## At5g03660 Uncharacterized protein, Arabidopsis thaliana [AT5G03660]

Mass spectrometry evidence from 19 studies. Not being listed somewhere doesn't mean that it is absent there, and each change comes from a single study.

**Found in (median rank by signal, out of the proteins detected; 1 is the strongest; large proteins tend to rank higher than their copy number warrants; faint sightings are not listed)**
* leaf: #1400 of 3700 (3 studies, 700 to 2700)
* whole plant: #1700 of 4900 (3 studies, 620 to 2500)
* dry seed: #1400 of 2800 (1 study)
* seedling: #2400 of 5400 (6 studies, 1100 to 3800)
* leaf epidermis (Arabidopsis thaliana with Fusarium graminearum): #2400 of 3600 (1 study)

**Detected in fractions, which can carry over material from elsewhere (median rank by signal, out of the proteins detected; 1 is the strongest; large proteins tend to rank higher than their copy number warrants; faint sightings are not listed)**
* cultured cells, clathrin-coated vesicles: #900 of 3400 (1 study)

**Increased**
* 24 h white light vs 0 h (etiolated) [whole seedlings of Arabidopsis thaliana Col-0 grown 3 days in the dark]: 2.1-fold (n=3)
* 72 h white light vs 0 h (etiolated) [whole seedlings of Arabidopsis thaliana Col-0 grown 3 days in the dark]: 2.2-fold (n=3)
* 96 h white light vs 0 h (etiolated) [whole seedlings of Arabidopsis thaliana Col-0 grown 3 days in the dark]: 2.2-fold (n=3)

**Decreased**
* carbon starvation vs control with carbon, in atg5 knockout [Arabidopsis thaliana plants]: 1.8-fold (n=4)
* carbon starvation vs control with carbon, in atg7 knockout [Arabidopsis thaliana plants]: 1.6-fold (n=4)

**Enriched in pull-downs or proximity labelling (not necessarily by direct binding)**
* MKK2-TurboID pull-down vs TurboID alone [streptavidin-enriched biotinylated proteins from aerial parts of estradiol-induced transgenic Arabidopsis thaliana plants]: 3.9-fold (n=3)
* BIN2-YFP-TurboID vs YFP-YFP-TurboID proximity labeling [transgenic Arabidopsis thaliana seedlings expressing TurboID fusions, grown 16 days on 14N or 15N medium]: 2.4-fold (n=2)
* GBPL3-TurboID-3HA pull-down vs wild-type control pull-down [streptavidin pull-downs from biotin-treated 7-day-old Arabidopsis thaliana seedlings]: quantified only in GBPL3 bait (n=2)

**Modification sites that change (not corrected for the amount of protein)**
* K155 ubiquitination (K-ε-GG) (AT5G03660): dexamethasone (10 µM, 6 h, VND7 induction) vs mock, in VND7-VP16-GR line [10-day-old Arabidopsis thaliana seedlings]: quantified only in VND7 mock (n=4)